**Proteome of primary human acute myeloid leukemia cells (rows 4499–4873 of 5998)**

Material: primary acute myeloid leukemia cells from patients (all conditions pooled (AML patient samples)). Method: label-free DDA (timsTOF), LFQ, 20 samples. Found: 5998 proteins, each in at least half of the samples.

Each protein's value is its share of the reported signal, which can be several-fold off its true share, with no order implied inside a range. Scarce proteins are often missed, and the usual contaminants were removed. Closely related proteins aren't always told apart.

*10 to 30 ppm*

| gene | name |
| --- | --- |
| ABCB8 | Mitochondrial potassium channel ATP-binding subunit |
| ABCC4 | ATP-binding cassette sub-family C member 4 |
| ACACA | Acetyl-CoA carboxylase 1 |
| ACSM3 | Acyl-coenzyme A synthetase ACSM3, mitochondrial |
| ADCY7 | Adenylate cyclase type 7 |
| AFG2A | ATPase family gene 2 protein homolog A |
| AFTPH | Aftiphilin |
| AGFG1 | Arf-GAP domain and FG repeat-containing protein 1 |
| AGTPBP1 | Cytosolic carboxypeptidase 1 |
| ALDH1A1 | Aldehyde dehydrogenase 1A1 |
| ANAPC4 | Anaphase-promoting complex subunit 4 |
| ANKMY2 | Ankyrin repeat and MYND domain-containing protein 2 |
| AP5B1 | AP-5 complex subunit beta-1 |
| APCS | Serum amyloid P-component |
| APLP2 | Amyloid beta precursor like protein 2 |
| APOC2 | Apolipoprotein C-II |
| ARB2A | Cotranscriptional regulator ARB2A |
| ARFRP1 | ADP-ribosylation factor-related protein 1 |
| ARL2BP | ADP-ribosylation factor-like protein 2-binding protein |
| ARMT1 | Damage-control phosphatase ARMT1 |
| ASAP1 | Arf-GAP with SH3 domain, ANK repeat and PH domain-containing protein 1 |
| ASCC2 | Activating signal cointegrator 1 complex subunit 2 |
| ATL1 | Atlastin-1 |
| ATP11C | Phospholipid-transporting ATPase IG |
| AVEN | Cell death regulator Aven |
| B3GLCT | Beta-1,3-glucosyltransferase |
| BIN1 | Myc box-dependent-interacting protein 1 |
| BLTP2 | Bridge-like lipid transfer protein family member 2 |
| BNIP2 | BCL2/adenovirus E1B 19 kDa protein-interacting protein 2 |
| BRD2 | Bromodomain-containing protein 2 |
| BRD9 | Bromodomain-containing protein 9 |
| BRF1 | Transcription factor IIIB 90 kDa subunit |
| C1GALT1 | Glycoprotein-N-acetylgalactosamine 3-beta-galactosyltransferase 1 |
| C3orf38 | Uncharacterized protein C3orf38 |
| CABIN1 | Calcineurin-binding protein cabin-1 |
| CBLL1 | E3 ubiquitin-protein ligase Hakai |
| CCDC9 | Coiled-coil domain-containing protein 9 |
| CCDC97 | Coiled-coil domain-containing protein 97 |
| CCM2 | Cerebral cavernous malformations 2 protein |
| CD99L2 | CD99 antigen-like protein 2 |
| CDC23 | Cell division cycle protein 23 homolog |
| CDK12 | Cyclin-dependent kinase 12 |
| CDKN1B | Cyclin-dependent kinase inhibitor 1B |
| CEACAM1 | Cell adhesion molecule CEACAM1 |
| CENPF | Centromere protein F |
| CENPH | Centromere protein H |
| CEP131 | Centrosomal protein of 131 kDa |
| CEP43 | Centrosomal protein 43 |
| CEP57 | Centrosomal protein of 57 kDa |
| CETN3 | Centrin-3 |
| CFDP1 | Craniofacial development protein 1 |
| CGAS | Cyclic GMP-AMP synthase |
| CHAF1B | Chromatin assembly factor 1 subunit B |
| CHD2 | Chromodomain-helicase-DNA-binding protein 2 |
| CHD8 | Chromodomain-helicase-DNA-binding protein 8 |
| CHEK2 | Serine/threonine-protein kinase Chk2 |
| CHST12 | Carbohydrate sulfotransferase 12 |
| CIAO2A | Cytosolic iron-sulfur assembly component 2A |
| CIAO2B | Cytosolic iron-sulfur assembly component 2B |
| CLASP1 | CLIP-associating protein 1 |
| CLP1 | Polyribonucleotide 5'-hydroxyl-kinase Clp1 |
| CNNM3 | Metal transporter CNNM3 |
| COG2 | Conserved oligomeric Golgi complex subunit 2 |
| COG4 | Conserved oligomeric Golgi complex subunit 4 |
| COG5 | Conserved oligomeric Golgi complex subunit 5 |
| COG7 | Conserved oligomeric Golgi complex subunit 7 |
| CRP | C-reactive protein |
| CRYL1 | Lambda-crystallin homolog |
| CSNK1G3/CSNK1G2/CSNK1G1 | Casein kinase I isoform gamma-3 |
| CXorf38 | Uncharacterized protein CXorf38 |
| DAG1 | Dystroglycan 1 |
| DAP | Death-associated protein 1 |
| DAXX | Death domain-associated protein 6 |
| DCAF11 | DDB1- and CUL4-associated factor 11 |
| DCAKD | Dephospho-CoA kinase domain-containing protein |
| DCP1A | mRNA-decapping enzyme 1A |
| DDX60 | Probable ATP-dependent RNA helicase DDX60 |
| DECR2 | Peroxisomal 2,4-dienoyl-CoA reductase [(3E)-enoyl-CoA-producing] |
| DENND2D | DENN domain-containing protein 2D |
| DEPTOR | DEP domain-containing mTOR-interacting protein |
| DERL2 | Derlin-2 |
| DHFR | Dihydrofolate reductase |
| DHX36 | ATP-dependent DNA/RNA helicase DHX36 |
| DHX57 | Putative ATP-dependent RNA helicase DHX57 |
| DMTN | Dematin |
| DMXL2 | DmX-like protein 2 |
| DNAJC16 | DnaJ homolog subfamily C member 16 |
| DOK1 | Docking protein 1 |
| DOLPP1 | Dolichyldiphosphatase 1 |
| DRG2 | Developmentally-regulated GTP-binding protein 2 |
| DTNBP1 | Dysbindin |
| DYNC1LI2 | Cytoplasmic dynein 1 light intermediate chain 2 |
| E2F3 | Transcription factor E2F3 |
| E2F4 | Transcription factor E2F4 |
| EARS2 | Nondiscriminating glutamyl-tRNA synthetase EARS2, mitochondrial |
| ECHDC3 | Enoyl-CoA hydratase domain-containing protein 3, mitochondrial |
| EIF4E2 | Eukaryotic translation initiation factor 4E type 2 |
| ELOA | Elongin-A |
| EMSY | BRCA2-interacting transcriptional repressor EMSY |
| EPB41L3 | Band 4.1-like protein 3 |
| ERCC4 | DNA repair endonuclease XPF |
| F2 | Prothrombin |
| F8A1 | 40-kDa huntingtin-associated protein |
| FADD | FAS-associated death domain protein |
| FANCD2 | Fanconi anemia group D2 protein |
| FANCI | Fanconi anemia group I protein |
| FAS | Tumor necrosis factor receptor superfamily member 6 |
| FASTKD2 | FAST kinase domain-containing protein 2, mitochondrial |
| FBXO45 | F-box/SPRY domain-containing protein 1 |
| FCAR | Immunoglobulin alpha Fc receptor |
| FCHO1 | F-BAR domain only protein 1 |
| FGD4 | FYVE, RhoGEF and PH domain-containing protein 4 |
| FHL3 | Four and a half LIM domains protein 3 |
| FHOD1 | FH1/FH2 domain-containing protein 1 |
| FIBP | Acidic fibroblast growth factor intracellular-binding protein |
| FOCAD | Focadhesin |
| FRRS1 | Ferric-chelate reductase 1 |
| FRYL | Protein furry homolog-like |
| FUT4 | Alpha-(1,3)-fucosyltransferase 4 |
| GALK2 | N-acetylgalactosamine kinase |
| GCC2 | GRIP and coiled-coil domain-containing protein 2 |
| GDPD1 | Lysophospholipase D GDPD1 |
| GGA3 | ADP-ribosylation factor-binding protein GGA3 |
| GGT1/GGT3P/GGT2P | Glutathione hydrolase 1 proenzyme |
| GIMAP2 | GTPase IMAP family member 2 |
| GLTP | Glycolipid transfer protein |
| GNAI1 | Guanine nucleotide-binding protein G(i) subunit alpha-1 |
| GNE | Bifunctional UDP-N-acetylglucosamine 2-epimerase/N-acetylmannosamine kinase |
| GNPTAB | N-acetylglucosamine-1-phosphotransferase subunits alpha/beta |
| GOLGA7 | Golgin subfamily A member 7 |
| GPAT4 | Glycerol-3-phosphate acyltransferase 4 |
| GPR107 | Protein GPR107 |
| GTF2H1 | General transcription factor IIH subunit 1 |
| GTF2H2C/GTF2H2 | General transcription factor IIH subunit 2-like protein |
| GTF2H3 | General transcription factor IIH subunit 3 |
| GUF1 | Translation factor GUF1, mitochondrial |
| GZMA | Granzyme A |
| HAX1 | HCLS1-associated protein X-1 |
| HDDC2 | 5'-deoxynucleotidase HDDC2 |
| HERC2 | E3 ubiquitin-protein ligase HERC2 |
| HIDE1 | Protein HIDE1 |
| HIF1AN | Hypoxia-inducible factor 1-alpha inhibitor |
| HIGD2A | HIG1 domain family member 2A, mitochondrial |
| HSD17B7 | 3-keto-steroid reductase/17-beta-hydroxysteroid dehydrogenase 7 |
| HSPA14 | Heat shock 70 kDa protein 14 |
| HSPBP1 | Hsp70-binding protein 1 |
| HSPG2 | Basement membrane-specific heparan sulfate proteoglycan core protein |
| ICAM1 | Intercellular adhesion molecule 1 |
| IL3RA | Interleukin-3 receptor subunit alpha |
| IMPA2 | Inositol monophosphatase 2 |
| INSR | Insulin receptor |
| INTS2 | Integrator complex subunit 2 |
| INTS8 | Integrator complex subunit 8 |
| IPO4 | Importin-4 |
| IRAK4 | Interleukin-1 receptor-associated kinase 4 |
| IRF2BPL | Probable E3 ubiquitin-protein ligase IRF2BPL |
| IRF8 | Interferon regulatory factor 8 |
| ISG20L2 | Interferon-stimulated 20 kDa exonuclease-like 2 |
| ITM2B | Integral membrane protein 2B |
| ITPRID2 | Protein ITPRID2 |
| IVNS1ABP | Influenza virus NS1A-binding protein |
| JMJD6 | Bifunctional arginine demethylase and lysyl-hydroxylase JMJD6 |
| JUNB | Transcription factor JunB |
| KALRN | Kalirin |
| KANSL1 | KAT8 regulatory NSL complex subunit 1 |
| KANSL2 | KAT8 regulatory NSL complex subunit 2 |
| KAT5 | Histone acetyltransferase KAT5 |
| KCMF1 | E3 ubiquitin-protein ligase KCMF1 |
| KDM2B | Lysine-specific demethylase 2B |
| KIAA0319L | Dyslexia-associated protein KIAA0319-like protein |
| KIF22 | Kinesin-like protein KIF22 |
| KIF4A | Chromosome-associated kinesin KIF4A |
| KIFC1 | Kinesin-like protein KIFC1 |
| KRI1 | Protein KRI1 homolog |
| LGALS8 | Galectin-8 |
| LIMD1 | LIM domain-containing protein 1 |
| LIMK2 | LIM domain kinase 2 |
| LIN7C/LIN7A | Protein lin-7 homolog C |
| LPCAT4 | Lysophospholipid acyltransferase LPCAT4 |
| LRSAM1 | E3 ubiquitin-protein ligase LRSAM1 |
| LSM14B | Protein LSM14 homolog B |
| LST1 | Leukocyte-specific transcript 1 protein |
| LTB4R | Leukotriene B4 receptor 1 |
| MAP4K1 | Mitogen-activated protein kinase kinase kinase kinase 1 |
| MARS2 | Methionine--tRNA ligase, mitochondrial |
| MAU2 | MAU2 chromatid cohesion factor homolog |
| MCTP2 | Multiple C2 and transmembrane domain-containing protein 2 |
| MED22 | Mediator of RNA polymerase II transcription subunit 22 |
| MED9 | Mediator of RNA polymerase II transcription subunit 9 |
| METAP1D | Methionine aminopeptidase 1D, mitochondrial |
| METTL1 | tRNA (guanine-N(7)-)-methyltransferase |
| METTL14 | N(6)-adenosine-methyltransferase non-catalytic subunit METTL14 |
| METTL16 | RNA N(6)-adenosine-methyltransferase METTL16 |
| METTL26 | Methyltransferase-like 26 |
| METTL9 | Protein-L-histidine N-pros-methyltransferase |
| Mgu | Uroporphyrinogen-III synthase |
| MICALL1 | MICAL-like protein 1 |
| MMTAG2 | Multiple myeloma tumor-associated protein 2 |
| MON2 | Protein MON2 homolog |
| MRI1 | Methylthioribose-1-phosphate isomerase |
| MRM1 | rRNA methyltransferase 1, mitochondrial |
| MROH1 | Maestro heat-like repeat-containing protein family member 1 |
| MRPL33 | Large ribosomal subunit protein bL33m |
| MRPS33 | Small ribosomal subunit protein mS33 |
| MTFP1 | Mitochondrial fission process protein 1 |
| MTRES1 | Mitochondrial transcription rescue factor 1 |
| MZT1 | Mitotic-spindle organizing protein 1 |
| MZT2B/MZT2A | Mitotic-spindle organizing protein 2B |
| N4BP2 | NEDD4-binding protein 2 |
| NAGPA | N-acetylglucosamine-1-phosphodiester alpha-N-acetylglucosaminidase |
| NCAPH2 | Condensin-2 complex subunit H2 |
| NDRG3 | Protein NDRG3 |
| NDUFAF1 | Complex I intermediate-associated protein 30, mitochondrial |
| NEPRO | Nucleolus and neural progenitor protein |
| NFATC2 | Nuclear factor of activated T-cells, cytoplasmic 2 |
| NFATC2IP | NFATC2-interacting protein |
| NFIX | Nuclear factor 1 X-type |
| NFXL1 | NF-X1-type zinc finger protein NFXL1 |
| NIBAN2 | Protein Niban 2 |
| NIPSNAP3B | Protein NipSnap homolog 3B |
| NMD3 | 60S ribosomal export protein NMD3 |
| NME7 | Nucleoside diphosphate kinase homolog 7 |
| NSA2 | Ribosome biogenesis protein NSA2 homolog |
| NSMCE3 | Non-structural maintenance of chromosomes element 3 homolog |
| NSMCE4A | Non-structural maintenance of chromosomes element 4 homolog A |
| NSUN5 | 28S rRNA (cytosine-C(5))-methyltransferase |
| NUDT16 | U8 snoRNA-decapping enzyme |
| NUDT4 | Diphosphoinositol polyphosphate phosphohydrolase 2 |
| NUDT9 | ADP-ribose pyrophosphatase, mitochondrial |
| NUMB | Protein numb homolog |
| NUP42 | Nucleoporin NUP42 |
| OGFOD3 | 2-oxoglutarate and iron-dependent oxygenase domain-containing protein 3 |
| ORC5 | Origin recognition complex subunit 5 |
| OSBPL5 | Oxysterol-binding protein-related protein 5 |
| PAN3 | PAN2-PAN3 deadenylation complex subunit PAN3 |
| PARL | Presenilin-associated rhomboid-like protein, mitochondrial |
| PBX3 | Pre-B-cell leukemia transcription factor 3 |
| PCYT2 | Ethanolamine-phosphate cytidylyltransferase |
| PDSS2 | All trans-polyprenyl-diphosphate synthase PDSS2 |
| PEX5 | Peroxisomal targeting signal 1 receptor |
| PGLYRP1 | Peptidoglycan recognition protein 1 |
| PHKG2 | Phosphorylase b kinase gamma catalytic chain, liver/testis isoform |
| PIBF1 | Progesterone-induced-blocking factor 1 |
| PILRA | Paired immunoglobulin-like type 2 receptor alpha |
| PLCB3 | 1-phosphatidylinositol 4,5-bisphosphate phosphodiesterase beta-3 |
| PLXNB3 | Plexin-B3 |
| POLA2 | DNA polymerase alpha subunit B |
| POLR1F | DNA-directed RNA polymerase I subunit RPA43 |
| POLR3C | DNA-directed RNA polymerase III subunit RPC3 |
| POLR3E | DNA-directed RNA polymerase III subunit RPC5 |
| POLR3H | DNA-directed RNA polymerase III subunit RPC8 |
| PON1 | Serum paraoxonase/arylesterase 1 |
| PPP1R14B | Protein phosphatase 1 regulatory subunit 14B |
| PPP2R1B | Serine/threonine-protein phosphatase 2A 65 kDa regulatory subunit A beta isoform |
| PPP3CB | Serine/threonine-protein phosphatase 2B catalytic subunit beta isoform |
| PQBP1 | Polyglutamine-binding protein 1 |
| PRIM1 | DNA primase small subunit |
| PRKD2 | Serine/threonine-protein kinase D2 |
| PRNP | Major prion protein |
| PRR12 | Proline-rich protein 12 |
| PTER | N-acetyltaurine hydrolase |
| PTPMT1 | Phosphatidylglycerophosphatase and protein-tyrosine phosphatase 1 |
| PXMP2 | Peroxisomal membrane protein 2 |
| PYCR1 | Pyrroline-5-carboxylate reductase 1, mitochondrial |
| Q6ZSR9 | Uncharacterized protein FLJ45252 |
| QSOX1 | Sulfhydryl oxidase 1 |
| RAB33B | Ras-related protein Rab-33B |
| RABGAP1L | Rab GTPase-activating protein 1-like |
| RALGAPB | Ral GTPase-activating protein subunit beta |
| RASA1 | Ras GTPase-activating protein 1 |
| RASA2 | Ras GTPase-activating protein 2 |
| RASGRP4 | RAS guanyl-releasing protein 4 |
| RBKS | Ribokinase |
| RBM33 | RNA-binding protein 33 |
| RBM7 | RNA-binding protein 7 |
| RBMS1/RBMS3 | RNA-binding motif, single-stranded-interacting protein 1 |
| RFXANK | DNA-binding protein RFXANK |
| RFXAP | Regulatory factor X-associated protein |
| RNF167 | E3 ubiquitin-protein ligase RNF167 |
| RNF214 | RING finger protein 214 |
| RNGTT | mRNA-capping enzyme |
| RNPC3 | RNA-binding region-containing protein 3 |
| RPP30 | Ribonuclease P protein subunit p30 |
| RPUSD2 | Pseudouridylate synthase RPUSD2 |
| RPUSD3 | Mitochondrial mRNA pseudouridine synthase RPUSD3 |
| RSBN1L | Lysine-specific demethylase RSBN1L |
| RXRB | Retinoic acid receptor RXR-beta |
| SARDH | Sarcosine dehydrogenase, mitochondrial |
| SBF1 | Myotubularin-related protein 5 |
| SCRN2 | Secernin-2 |
| SDAD1 | Protein SDA1 homolog |
| SEPTIN1 | Septin-1 |
| SEPTIN5 | Septin-5 |
| SERINC3 | Serine incorporator 3 |
| SETD2 | Histone-lysine N-methyltransferase SETD2 |
| SGSH | N-sulphoglucosamine sulphohydrolase |
| SHFL | Shiftless antiviral inhibitor of ribosomal frameshifting protein |
| SHOC2 | Leucine-rich repeat protein SHOC-2 |
| SHTN1 | Shootin-1 |
| SIN3B | Paired amphipathic helix protein Sin3b |
| SLC12A9 | Solute carrier family 12 member 9 |
| SLC1A4 | Neutral amino acid transporter A |
| SLC25A29 | Mitochondrial basic amino acids transporter |
| SLC25A52/SLC25A51 | Mitochondrial nicotinamide adenine dinucleotide transporter SLC25A52 |
| SLC2A5 | Solute carrier family 2, facilitated glucose transporter member 5 |
| SLC30A1 | Proton-coupled zinc antiporter SLC30A1 |
| SLC35A1 | CMP-sialic acid transporter |
| SLC9A6 | Sodium/hydrogen exchanger 6 |
| SLFN11 | Schlafen family member 11 |
| SMG8 | Nonsense-mediated mRNA decay factor SMG8 |
| SMIM1 | Small integral membrane protein 1 |
| SNRNP27 | U4/U6.U5 small nuclear ribonucleoprotein 27 kDa protein |
| SPR | Sepiapterin reductase |
| SPRYD3 | SPRY domain-containing protein 3 |
| SUN1 | SUN domain-containing protein 1 |
| SUV39H2 | Histone-lysine N-methyltransferase SUV39H2 |
| TAF5L | TAF5-like RNA polymerase II p300/CBP-associated factor-associated factor 65 kDa subunit 5L |
| TANGO2 | Transport and Golgi organization protein 2 homolog |
| TBC1D10C | Carabin |
| TBC1D22A | TBC1 domain family member 22A |
| TBCC | Tubulin-specific chaperone C |
| TCF12 | Transcription factor 12 |
| TELO2 | Telomere length regulation protein TEL2 homolog |
| TFAP4 | Transcription factor AP-4 |
| TFB2M | Dimethyladenosine transferase 2, mitochondrial |
| TGFBRAP1 | Transforming growth factor-beta receptor-associated protein 1 |
| TLE4 | Transducin-like enhancer protein 4 |
| TLK2 | Serine/threonine-protein kinase tousled-like 2 |
| TMED8 | Protein TMED8 |
| TMEM106B | Transmembrane protein 106B |
| TMEM120A | Transmembrane protein 120A |
| TMEM14C | Transmembrane protein 14C |
| TNIK/MINK1 | TRAF2 and NCK-interacting protein kinase |
| TNIP1 | TNFAIP3-interacting protein 1 |
| TNIP2 | TNFAIP3-interacting protein 2 |
| TOP3A | DNA topoisomerase 3-alpha |
| TRAPPC5 | Trafficking protein particle complex subunit 5 |
| TRAPPC6B | Trafficking protein particle complex subunit 6B |
| TRIM56 | E3 ubiquitin-protein ligase TRIM56 |
| TRMT1 | tRNA (guanine(26)-N(2))-dimethyltransferase |
| TRMT11 | tRNA (guanine(10)-N(2))-methyltransferase TRMT11 |
| TSC2 | Tuberin |
| TTC9C | Tetratricopeptide repeat protein 9C |
| TTF2 | Transcription termination factor 2 |
| UBA5 | Ubiquitin-like modifier-activating enzyme 5 |
| UBE2F | NEDD8-conjugating enzyme UBE2F |
| UBE4B | Ubiquitin conjugation factor E4 B |
| UCK2 | Uridine-cytidine kinase 2 |
| UIMC1 | BRCA1-A complex subunit RAP80 |
| UNK | RING finger protein unkempt homolog |
| UPP1 | Uridine phosphorylase 1 |
| UVRAG | UV radiation resistance-associated gene protein |
| VPS13D | Intermembrane lipid transfer protein VPS13D |
| VPS37A | Vacuolar protein sorting-associated protein 37A |
| VPS41 | Vacuolar protein sorting-associated protein 41 homolog |
| VRK2 | Serine/threonine-protein kinase VRK2 |
| WAC | WW domain-containing adapter protein with coiled-coil |
| XPNPEP3 | Xaa-Pro aminopeptidase 3 |
| XPO6 | Exportin-6 |
| XXYLT1 | Xyloside xylosyltransferase 1 |
| YPEL5 | Protein yippee-like 5 |
| YTHDF1 | YTH domain-containing family protein 1 |
| YTHDF3 | YTH domain-containing family protein 3 |
| ZBTB14 | Zinc finger and BTB domain-containing protein 14 |
| ZBTB40 | Zinc finger and BTB domain-containing protein 40 |
| ZFYVE1 | Zinc finger FYVE domain-containing protein 1 |
| ZFYVE26 | Zinc finger FYVE domain-containing protein 26 |
| ZGPAT | Zinc finger CCCH-type with G patch domain-containing protein |
| ZKSCAN1 | Zinc finger protein with KRAB and SCAN domains 1 |
| ZNF280C | Zinc finger protein 280C |
| ZNF451 | E3 SUMO-protein ligase ZNF451 |
| ZNF460 | Zinc finger protein 460 |
| ZNF574 | Zinc finger protein 574 |
| ZNF768 | Zinc finger protein 768 |
| ZNRF2 | E3 ubiquitin-protein ligase ZNRF2 |